## Cytochrome b559 subunit alpha (psbE) in Oryza sativa

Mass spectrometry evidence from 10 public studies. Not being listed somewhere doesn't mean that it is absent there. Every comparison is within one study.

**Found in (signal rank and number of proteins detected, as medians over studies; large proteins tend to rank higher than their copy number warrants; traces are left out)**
leaf (Oryza sativa with Schizotetranychus oryzae); no. 58 of 510 (1 study)
leaf; no. 300 of 6200 (7 studies, 13 to 4600)
shoot (Oryza sativa with Rhizoctonia solani); no. 660 of 4300 (1 study)
shoot; no. 760 of 4300 (1 study)
seedling; no. 1400 of 4200 (1 study)

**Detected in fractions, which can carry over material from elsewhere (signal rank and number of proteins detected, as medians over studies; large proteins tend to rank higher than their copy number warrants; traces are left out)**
shoot, extracellular vesicles (Oryza sativa with Rhizoctonia solani); no. 65 of 3300 (1 study)
shoot, extracellular vesicles; no. 120 of 3900 (1 study)
chloroplasts, membranes; no. 40 of 440 (1 study)